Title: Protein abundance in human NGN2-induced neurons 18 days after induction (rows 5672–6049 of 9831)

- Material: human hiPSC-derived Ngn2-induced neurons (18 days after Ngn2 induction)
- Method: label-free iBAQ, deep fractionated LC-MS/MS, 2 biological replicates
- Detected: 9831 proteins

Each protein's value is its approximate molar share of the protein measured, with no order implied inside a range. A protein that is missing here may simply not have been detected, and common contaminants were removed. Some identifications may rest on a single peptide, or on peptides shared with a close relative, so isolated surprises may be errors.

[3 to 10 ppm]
Gene name	Protein id	Name
ABCB6	Q9NP58	ATP-binding cassette sub-family B member 6
ABCB8	Q9NUT2	Mitochondrial potassium channel ATP-binding subunit
ABHD4	Q8TB40	(Lyso)-N-acylphosphatidylethanolamine lipase
ACTR5	Q9H9F9	Actin-related protein 5
ACVR1	Q04771	Activin receptor type-1
ADGRB1	O14514	Adhesion G protein-coupled receptor B1
ADGRV1	Q8WXG9	Adhesion G-protein coupled receptor V1
AFF4	Q9UHB7	AF4/FMR2 family member 4
AFG2B	Q9BVQ7	ATPase family gene 2 protein homolog B
AGA	P20933	N(4)-(beta-N-acetylglucosaminyl)-L-asparaginase
AKAP10	O43572	A-kinase anchor protein 10, mitochondrial
AKR1C2	P52895	Aldo-keto reductase family 1 member C2
ALG10	Q5BKT4	Dol-P-Glc:Glc(2)Man(9)GlcNAc(2)-PP-Dol alpha-1,2-glucosyltransferase
ALG13	Q9NP73	UDP-N-acetylglucosamine transferase subunit ALG13
AMT	P48728	Aminomethyltransferase, mitochondrial
ANKRD24	Q8TF21	Ankyrin repeat domain-containing protein 24
ANKZF1	Q9H8Y5	tRNA endonuclease ANKZF1
ANO8	Q9HCE9	Anoctamin-8
AP4E1	Q9UPM8	AP-4 complex subunit epsilon-1
APIP	Q96GX9	Methylthioribulose-1-phosphate dehydratase
APOD	P05090	Apolipoprotein D
APOL2	Q9BQE5	Apolipoprotein L2
ARG1	P05089	Arginase-1
ARL4C	P56559	ADP-ribosylation factor-like protein 4C
ARL5A	Q9Y689	ADP-ribosylation factor-like protein 5A
ARL6IP4	Q66PJ3	ADP-ribosylation factor-like protein 6-interacting protein 4
ASIC2	Q16515	Acid-sensing ion channel 2
ASPM	Q8IZT6	Abnormal spindle-like microcephaly-associated protein
ATG14	Q6ZNE5	Beclin 1-associated autophagy-related key regulator
ATP11A	P98196	Phospholipid-transporting ATPase IH
ATP2A1	O14983	Sarcoplasmic/endoplasmic reticulum calcium ATPase 1
AZGP1	P25311	Zinc-alpha-2-glycoprotein
BAZ1A	Q9NRL2	Bromodomain adjacent to zinc finger domain protein 1A
BBS1	Q8NFJ9	BBSome complex member BBS1
BCL10	O95999	B-cell lymphoma/leukemia 10
BCLAF3	A2AJT9	BCLAF1 and THRAP3 family member 3
BDH1	Q02338	D-beta-hydroxybutyrate dehydrogenase, mitochondrial
BDNF	P23560	Neurotrophic factor BDNF precursor form
BET1	O15155	BET1 homolog
BOD1	Q96IK1	Biorientation of chromosomes in cell division protein 1
BRD7	Q9NPI1	Bromodomain-containing protein 7
BRD8	Q9H0E9	Bromodomain-containing protein 8
BRPF1	P55201	Peregrin
BUD23	O43709	18S rRNA (guanine-N(7))-methyltransferase
C17orf75	Q9HAS0	Protein Njmu-R1
C18orf32	Q8TCD1	UPF0729 protein C18orf32
C19orf12	Q9NSK7	Protein C19orf12
CAMK1	Q14012	Calcium/calmodulin-dependent protein kinase type 1
CASP2	P42575	Caspase-2
CBLL1	Q75N03	E3 ubiquitin-protein ligase Hakai
CC2D1B	Q5T0F9	Coiled-coil and C2 domain-containing protein 1B
CCDC120	Q96HB5	Coiled-coil domain-containing protein 120
CCDC85C	A6NKD9	Coiled-coil domain-containing protein 85C
CCDC97	Q96F63	Coiled-coil domain-containing protein 97
CCNK	O75909	Cyclin-K
CCNYL1	Q8N7R7	Cyclin-Y-like protein 1
CD2BP2	O95400	CD2 antigen cytoplasmic tail-binding protein 2
CDH1	P12830	Cadherin-1
CDR2L	Q86X02	Cerebellar degeneration-related protein 2-like
CEP76	Q8TAP6	Centrosomal protein of 76 kDa
CFAP299	Q6V702	Cilia- and flagella-associated protein 299
CHPF2	Q9P2E5	Chondroitin sulfate glucuronyltransferase
CIAO2A	Q9H5X1	Cytosolic iron-sulfur assembly component 2A
CNIH2	Q6PI25	Protein cornichon homolog 2
CNOT8	Q9UFF9	CCR4-NOT transcription complex subunit 8
COA1	Q9GZY4	Cytochrome c oxidase assembly factor 1 homolog
COLGALT2	Q8IYK4	Procollagen galactosyltransferase 2
COMMD1	Q8N668	COMM domain-containing protein 1
COQ9	O75208	Ubiquinone biosynthesis protein COQ9, mitochondrial
CPXM1	Q96SM3	Probable carboxypeptidase X1
CRIPT	Q9P021	Cysteine-rich PDZ-binding protein
CRLF3	Q8IUI8	Cytokine receptor-like factor 3
CTU1	Q7Z7A3	Cytoplasmic tRNA 2-thiolation protein 1
CUL7	Q14999	Cullin-7
CXorf38	Q8TB03	Uncharacterized protein CXorf38
CYB561D2	O14569	Transmembrane reductase CYB561D2
DDA1	Q9BW61	DET1- and DDB1-associated protein 1
DENND4C	Q5VZ89	DENN domain-containing protein 4C
DENND5B	Q6ZUT9	DENN domain-containing protein 5B
DGKH	Q86XP1	Diacylglycerol kinase eta
DLGAP3	O95886	Disks large-associated protein 3
DLGAP5	Q15398	Disks large-associated protein 5
DMD	P11532	Dystrophin
DNA2	P51530	DNA replication ATP-dependent helicase/nuclease DNA2
DNAJB4	Q9UDY4	DnaJ homolog subfamily B member 4
DNAJC12	Q9UKB3	DnaJ homolog subfamily C member 12
DNASE2	O00115	Deoxyribonuclease-2-alpha
DPY19L1	Q2PZI1	Protein C-mannosyl-transferase DPY19L1
DSG2	Q14126	Desmoglein-2
DYNC2I2	Q96EX3	Cytoplasmic dynein 2 intermediate chain 2
E2F4	Q16254	Transcription factor E2F4
EBAG9	O00559	Receptor-binding cancer antigen expressed on SiSo cells
ELFN1	P0C7U0	Protein ELFN1
ELFN2	Q5R3F8	Protein phosphatase 1 regulatory subunit 29
ELOVL4	Q9GZR5	Very long chain fatty acid elongase 4
EMC4	Q5J8M3	ER membrane protein complex subunit 4
EPHA1	P21709	Ephrin type-A receptor 1
ERAL1	O75616	GTPase Era, mitochondrial
ERAP2	Q6P179	Endoplasmic reticulum aminopeptidase 2
ERCC1	P07992	DNA excision repair protein ERCC-1
ESS2	Q96DF8	Splicing factor ESS-2 homolog
ETNK2	Q9NVF9	Ethanolamine kinase 2
EXOC6	Q8TAG9	Exocyst complex component 6
FAAH	O00519	Fatty-acid amide hydrolase 1
FAM110B	Q8TC76	Protein FAM110B
FAM193B	Q96PV7	Protein FAM193B
FAM222B	Q8WU58	Protein FAM222B
FAM32A	Q9Y421	Protein FAM32A
FARP2	O94887	FERM, ARHGEF and pleckstrin domain-containing protein 2
FBLN2	P98095	Fibulin-2
FBXO11	Q86XK2	F-box only protein 11
FBXO21	O94952	F-box only protein 21
FCSK	Q8N0W3	L-fucose kinase
FDX1	P10109	Adrenodoxin, mitochondrial
FEM1B	Q9UK73	Protein fem-1 homolog B
FGFR2	P21802	Fibroblast growth factor receptor 2
FNBP4	Q8N3X1	Formin-binding protein 4
FPGT	O14772	Fucose-1-phosphate guanylyltransferase
GAB1	Q13480	GRB2-associated-binding protein 1
GAL	P22466	Galanin peptides
GALE	Q14376	UDP-glucose 4-epimerase
GALNS	P34059	N-acetylgalactosamine-6-sulfatase
GAREM2	Q75VX8	GRB2-associated and regulator of MAPK protein 2
GARNL3	Q5VVW2	GTPase-activating Rap/Ran-GAP domain-like protein 3
GDPD5	Q8WTR4	Glycerophosphodiester phosphodiesterase domain-containing protein 5
GEMIN6	Q8WXD5	Gem-associated protein 6
GFOD2	Q3B7J2	Glucose-fructose oxidoreductase domain-containing protein 2
GLA	P06280	Alpha-galactosidase A
GNA12	Q03113	Guanine nucleotide-binding protein subunit alpha-12
GPRASP1	Q5JY77	G-protein coupled receptor-associated sorting protein 1
GRB10	Q13322	Growth factor receptor-bound protein 10
GREB1	Q4ZG55	Protein GREB1
GRID1	Q9ULK0	Glutamate receptor ionotropic, delta-1
GSE1	Q14687	Genetic suppressor element 1
GTF2A1	P52655	Transcription initiation factor IIA subunit 1
GTF2H2C	Q6P1K8	General transcription factor IIH subunit 2-like protein
GYS2	P54840	Glycogen [starch] synthase, liver
HABP2	Q14520	Factor VII-activating protease
HCN2	Q9UL51	Potassium/sodium hyperpolarization-activated cyclic nucleotide-gated channel 2
HLCS	P50747	Biotin--protein ligase
HOMER2	Q9NSB8	Homer protein homolog 2
HPCA	P84074	Neuron-specific calcium-binding protein hippocalcin
HTATIP2	Q9BUP3	Protein HTATIP2
ID4	P47928	DNA-binding protein inhibitor ID-4
IFITM3	Q01628	Interferon-induced transmembrane protein 3
IFT74	Q96LB3	Intraflagellar transport protein 74 homolog
IGFBPL1	Q8WX77	Insulin-like growth factor-binding protein-like 1
IMP3	Q9NV31	U3 small nucleolar ribonucleoprotein protein IMP3
IMPA2	O14732	Inositol monophosphatase 2
INPP5K	Q9BT40	Inositol polyphosphate 5-phosphatase K
IQSEC3	Q9UPP2	IQ motif and SEC7 domain-containing protein 3
IRF3	Q14653	Interferon regulatory factor 3
IRS2	Q9Y4H2	Insulin receptor substrate 2
JMJD1C	Q15652	Probable JmjC domain-containing histone demethylation protein 2C
KCNAB2	Q13303	Voltage-gated potassium channel subunit beta-2
KIF23	Q02241	Kinesin-like protein KIF23
KIF26B	Q2KJY2	Kinesin-like protein KIF26B
KIRREL1	Q96J84	Kin of IRRE-like protein 1
KLHL26	Q53HC5	Kelch-like protein 26
KMT2B	Q9UMN6	Histone-lysine N-methyltransferase 2B
LACTB2	Q53H82	Endoribonuclease LACTB2
LAMB4	A4D0S4	Laminin subunit beta-4
LARP6	Q9BRS8	La-related protein 6
LDAF1	Q96B96	Lipid droplet assembly factor 1
LGMN	Q99538	Legumain
LIPA	P38571	Lysosomal acid lipase/cholesteryl ester hydrolase
LMO3	Q8TAP4	LIM domain only protein 3
LONP2	Q86WA8	Lon protease homolog 2, peroxisomal
LRCH4	O75427	Leucine-rich repeat and calponin homology domain-containing protein 4
LRFN4	Q6PJG9	Leucine-rich repeat and fibronectin type-III domain-containing protein 4
LRRC14	Q15048	Leucine-rich repeat-containing protein 14
LRRTM2	O43300	Leucine-rich repeat transmembrane neuronal protein 2
LSM11	P83369	U7 snRNA-associated Sm-like protein LSm11
MAGEE1	Q9HCI5	Melanoma-associated antigen E1
MALSU1	Q96EH3	Mitochondrial assembly of ribosomal large subunit protein 1
MAN1A2	O60476	Mannosyl-oligosaccharide 1,2-alpha-mannosidase IB
MAN2C1	Q9NTJ4	Alpha-mannosidase 2C1
MAP3K12	Q12852	Mitogen-activated protein kinase kinase kinase 12
MAPK8IP2	Q13387	C-Jun-amino-terminal kinase-interacting protein 2
MBD1	Q9UIS9	Methyl-CpG-binding domain protein 1
MBOAT2	Q6ZWT7	Membrane-bound glycerophospholipid O-acyltransferase 2
MBP	P02686	Myelin basic protein
MCM3AP	O60318	Germinal-center associated nuclear protein
MCRS1	Q96EZ8	Microspherule protein 1
MED6	O75586	Mediator of RNA polymerase II transcription subunit 6
MEGF9	Q9H1U4	Multiple epidermal growth factor-like domains protein 9
MGST2	Q99735	Microsomal glutathione S-transferase 2
MICU3	Q86XE3	Calcium uptake protein 3, mitochondrial
MKLN1	Q9UL63	Muskelin
MOSPD2	Q8NHP6	Motile sperm domain-containing protein 2
MPDU1	O75352	Mannose-P-dolichol utilization defect 1 protein
MPP1	Q00013	55 kDa erythrocyte membrane protein
MRM3	Q9HC36	rRNA methyltransferase 3, mitochondrial
MSL1	Q68DK7	Male-specific lethal 1 homolog
MTFP1	Q9UDX5	Mitochondrial fission process protein 1
MTNAP1	Q9BSJ5	Mitochondrial nucleoid-associated protein 1
MYADM	Q96S97	Myeloid-associated differentiation marker
MYL9	P24844	Myosin regulatory light polypeptide 9
NAA20	P61599	N-alpha-acetyltransferase 20
NAA40	Q86UY6	N-alpha-acetyltransferase 40
NHEJ1	Q9H9Q4	Non-homologous end-joining factor 1
NICN1	Q9BSH3	Nicolin-1
NID2	Q14112	Nidogen-2
NIPA1	Q7RTP0	Magnesium transporter NIPA1
NLGN3	Q9NZ94	Neuroligin-3
NRDE2	Q9H7Z3	Nuclear exosome regulator NRDE2
NRF1	Q16656	Nuclear respiratory factor 1
NRG1	Q02297	Pro-neuregulin-1, membrane-bound isoform
NTN1	O95631	Netrin-1
NUBP2	Q9Y5Y2	Cytosolic Fe-S cluster assembly factor NUBP2
OGFOD3	Q6PK18	2-oxoglutarate and iron-dependent oxygenase domain-containing protein 3
OPA3	Q9H6K4	Optic atrophy 3 protein
OSTF1	Q92882	Osteoclast-stimulating factor 1
OTC	P00480	Ornithine transcarbamylase, mitochondrial
OVCA2	Q8WZ82	Esterase OVCA2
OXR1	Q8N573	Oxidation resistance protein 1
P4HTM	Q9NXG6	Transmembrane prolyl 4-hydroxylase
PAGR1	Q9BTK6	PAXIP1-associated glutamate-rich protein 1
PANK2	Q9BZ23	Pantothenate kinase 2, mitochondrial
PAPOLG	Q9BWT3	Poly(A) polymerase gamma
PDE4D	Q08499	3',5'-cyclic-AMP phosphodiesterase 4D
PDZD11	Q5EBL8	PDZ domain-containing protein 11
PELI2	Q9HAT8	E3 ubiquitin-protein ligase pellino homolog 2
PEX3	P56589	Peroxisomal biogenesis factor 3
PEX5L	Q8IYB4	PEX5-related protein
PFKFB2	O60825	6-phosphofructo-2-kinase/fructose-2,6-bisphosphatase 2
PHC1	P78364	Polyhomeotic-like protein 1
PHKG2	P15735	Phosphorylase b kinase gamma catalytic chain, liver/testis isoform
PHRF1	Q9P1Y6	PHD and RING finger domain-containing protein 1
PIK3CD	O00329	Phosphatidylinositol 4,5-bisphosphate 3-kinase catalytic subunit delta isoform
PISD	Q9UG56	Phosphatidylserine decarboxylase proenzyme, mitochondrial
PJA1	Q8NG27	E3 ubiquitin-protein ligase Praja-1
PKP4	Q99569	Plakophilin-4
PLCH1	Q4KWH8	1-phosphatidylinositol 4,5-bisphosphate phosphodiesterase eta-1
PLTP	P55058	Phospholipid transfer protein
PMS1	P54277	PMS1 protein homolog 1
PMS2	P54278	Mismatch repair endonuclease PMS2
POGK	Q9P215	Pogo transposable element with KRAB domain
POLD3	Q15054	DNA polymerase delta subunit 3
POLR2D	O15514	DNA-directed RNA polymerase II subunit RPB4
POLR3D	P05423	DNA-directed RNA polymerase III subunit RPC4
POP4	O95707	Ribonuclease P protein subunit p29
POSTN	Q15063	Periostin
PPARD	Q03181	Peroxisome proliferator-activated receptor delta
PPP1R16A	Q96I34	Protein phosphatase 1 regulatory subunit 16A
PPT2	Q9UMR5	Lysosomal thioesterase PPT2
PRKX	P51817	cAMP-dependent protein kinase catalytic subunit PRKX
PRODH	O43272	Proline dehydrogenase 1, mitochondrial
PTGR2	Q8N8N7	Prostaglandin reductase 2
PTTG1IP	P53801	Pituitary tumor-transforming gene 1 protein-interacting protein
PUS7L	Q9H0K6	Pseudouridylate synthase PUS7L
PWWP3A	Q2TAK8	PWWP domain-containing DNA repair factor 3A
PYGM	P11217	Glycogen phosphorylase, muscle form
Q6ZSR9	Q6ZSR9	Uncharacterized protein FLJ45252
RADIL	Q96JH8	Ras-associating and dilute domain-containing protein
RANBP17	Q9H2T7	Ran-binding protein 17
RASA4	O43374	Ras GTPase-activating protein 4
RBCK1	Q9BYM8	RanBP-type and C3HC4-type zinc finger-containing protein 1
RCCD1	A6NED2	RCC1 domain-containing protein 1
RCOR3	Q9P2K3	REST corepressor 3
RELL1	Q8IUW5	RELT-like protein 1
RERE	Q9P2R6	Arginine-glutamic acid dipeptide repeats protein
RETREG2	Q8NC44	Reticulophagy regulator 2
REXO4	Q9GZR2	RNA exonuclease 4
RIPK1	Q13546	Receptor-interacting serine/threonine-protein kinase 1
RNASEH2B	Q5TBB1	Ribonuclease H2 subunit B
RNF126	Q9BV68	E3 ubiquitin-protein ligase RNF126
RNF34	Q969K3	E3 ubiquitin-protein ligase RNF34
ROMO1	P60602	Reactive oxygen species modulator 1
RPL26L1	Q9UNX3	Ribosomal protein uL24-like
RPUSD4	Q96CM3	Pseudouridylate synthase RPUSD4, mitochondrial
RRAGB	Q5VZM2	Ras-related GTP-binding protein B
RRP15	Q9Y3B9	RRP15-like protein
RSBN1L	Q6PCB5	Lysine-specific demethylase RSBN1L
RSPRY1	Q96DX4	RING finger and SPRY domain-containing protein 1
RUSC1	Q9BVN2	AP-4 complex accessory subunit RUSC1
SALL1	Q9NSC2	Sal-like protein 1
SALL3	Q9BXA9	Sal-like protein 3
SAP30BP	Q9UHR5	SAP30-binding protein
SARDH	Q9UL12	Sarcosine dehydrogenase, mitochondrial
SBK1	Q52WX2	Serine/threonine-protein kinase SBK1
SCARB1	Q8WTV0	Scavenger receptor class B member 1
SEC14L2	O76054	SEC14-like protein 2
SEC22A	Q96IW7	Vesicle-trafficking protein SEC22a
SEMA4B	Q9NPR2	Semaphorin-4B
SEMA4G	Q9NTN9	Semaphorin-4G
SENP8	Q96LD8	Sentrin-specific protease 8
SEPTIN10	Q9P0V9	Septin-10
SH2B2	O14492	SH2B adapter protein 2
SH3RF1	Q7Z6J0	E3 ubiquitin-protein ligase SH3RF1
SIDT2	Q8NBJ9	SID1 transmembrane family member 2
SLC10A4	Q96EP9	Sodium/bile acid cotransporter 4
SLC25A32	Q9H2D1	Solute carrier family 25 member 32
SLC25A36	Q96CQ1	Solute carrier family 25 member 36
SLC26A11	Q86WA9	Sodium-independent sulfate anion transporter
SLC30A6	Q6NXT4	Zinc transporter 6
SLC37A4	O43826	Glucose-6-phosphate exchanger SLC37A4
SLC38A10	Q9HBR0	Solute carrier family 38 member 10
SLC9A1	P19634	Sodium/hydrogen exchanger 1
SLX9	Q9NSI2	Ribosome biogenesis protein SLX9 homolog
SNX33	Q8WV41	Sorting nexin-33
SNX8	Q9Y5X2	Sorting nexin-8
SOAT1	P35610	Sterol O-acyltransferase 1
SOS2	Q07890	Son of sevenless homolog 2
SOWAHC	Q53LP3	Ankyrin repeat domain-containing protein SOWAHC
SPATA7	Q9P0W8	Spermatogenesis-associated protein 7
SPHKAP	Q2M3C7	A-kinase anchor protein SPHKAP
SPNS1	Q9H2V7	Protein spinster homolog 1
SPON1	Q9HCB6	Spondin-1
SPOUT1	Q5T280	28S rRNA (uridine-N(3))-methyltransferase
SPP1	P10451	Osteopontin
SPRYD7	Q5W111	SPRY domain-containing protein 7
SREBF2	Q12772	Sterol regulatory element-binding protein 2
SSBP3	Q9BWW4	Single-stranded DNA-binding protein 3
SSR3	Q9UNL2	Translocon-associated protein subunit gamma
ST8SIA3	O43173	Alpha-N-acetylneuraminate alpha-2,8-sialyltransferase ST8SIA3
STK33	Q9BYT3	Serine/threonine-protein kinase 33
STUM	Q69YW2	Protein stum homolog
SUDS3	Q9H7L9	Sin3 histone deacetylase corepressor complex component SDS3
SUZ12	Q15022	Polycomb protein SUZ12
SV2B	Q7L1I2	Synaptic vesicle glycoprotein 2B
SVBP	Q8N300	Small vasohibin-binding protein
SYT13	Q7L8C5	Synaptotagmin-13
TAB3	Q8N5C8	TGF-beta-activated kinase 1 and MAP3K7-binding protein 3
TACC3	Q9Y6A5	Transforming acidic coiled-coil-containing protein 3
TAF5L	O75529	TAF5-like RNA polymerase II p300/CBP-associated factor-associated factor 65 kDa subunit 5L
TAF7	Q15545	Transcription initiation factor TFIID subunit 7
TANK	Q92844	TRAF family member-associated NF-kappa-B activator
TBC1D1	Q86TI0	TBC1 domain family member 1
TBC1D12	O60347	TBC1 domain family member 12
TDP1	Q9NUW8	Tyrosyl-DNA phosphodiesterase 1
TENM1	Q9UKZ4	Teneurin-1
TEX2	Q8IWB9	Testis-expressed protein 2
TIAM1	Q13009	Rho guanine nucleotide exchange factor TIAM1
TIMMDC1	Q9NPL8	Complex I assembly factor TIMMDC1, mitochondrial
TLCD3B	Q71RH2	Ceramide synthase
TLK1	Q9UKI8	Serine/threonine-protein kinase tousled-like 1
TMEM123	Q8N131	Porimin
TMEM263	Q8WUH6	Transmembrane protein 263
TMF1	P82094	TATA element modulatory factor
TP53BP2	Q13625	Apoptosis-stimulating of p53 protein 2
TPGS1	Q6ZTW0	Tubulin polyglutamylase complex subunit 1
TRAF4	Q9BUZ4	TNF receptor-associated factor 4
TRIM27	P14373	Zinc finger protein RFP
TRIP6	Q15654	Thyroid receptor-interacting protein 6
TRNAU1AP	Q9NX07	tRNA selenocysteine 1-associated protein 1
TSC22D2	O75157	TSC22 domain family protein 2
TSPYL1	Q9H0U9	Testis-specific Y-encoded-like protein 1
TSPYL5	Q86VY4	Testis-specific Y-encoded-like protein 5
TSR3	Q9UJK0	18S rRNA aminocarboxypropyltransferase
TUB	P50607	Tubby protein homolog
TUBAL3	A6NHL2	Tubulin alpha chain-like 3
TUBGCP4	Q9UGJ1	Gamma-tubulin complex component 4
TUBGCP6	Q96RT7	Gamma-tubulin complex component 6
UPP1	Q16831	Uridine phosphorylase 1
UQCC1	Q9NVA1	Ubiquinol-cytochrome c reductase complex assembly factor 1
USP16	Q9Y5T5	Ubiquitin carboxyl-terminal hydrolase 16
USP22	Q9UPT9	Ubiquitin carboxyl-terminal hydrolase 22
USP3	Q9Y6I4	Ubiquitin carboxyl-terminal hydrolase 3
USP30	Q70CQ3	Ubiquitin carboxyl-terminal hydrolase 30
USP46	P62068	Ubiquitin carboxyl-terminal hydrolase 46
UTP25	Q68CQ4	U3 small nucleolar RNA-associated protein 25 homolog
UTP3	Q9NQZ2	Something about silencing protein 10
VAMP4	O75379	Vesicle-associated membrane protein 4
VPS37D	Q86XT2	Vacuolar protein sorting-associated protein 37D
WDR19	Q8NEZ3	WD repeat-containing protein 19
WDR59	Q6PJI9	GATOR2 complex protein WDR59
WNT5A	P41221	Protein Wnt-5a
ZBTB8OS	Q8IWT0	Protein archease
ZDHHC18	Q9NUE0	Palmitoyltransferase ZDHHC18
ZFAND6	Q6FIF0	AN1-type zinc finger protein 6
ZKSCAN1	P17029	Zinc finger protein with KRAB and SCAN domains 1
ZMAT2	Q96NC0	Zinc finger matrin-type protein 2
ZNF292	O60281	Zinc finger protein 292
ZNF362	Q5T0B9	Zinc finger protein 362
ZNF608	Q9ULD9	Zinc finger protein 608
ZNF724	A8MTY0	Zinc finger protein 724
ZNRF2	Q8NHG8	E3 ubiquitin-protein ligase ZNRF2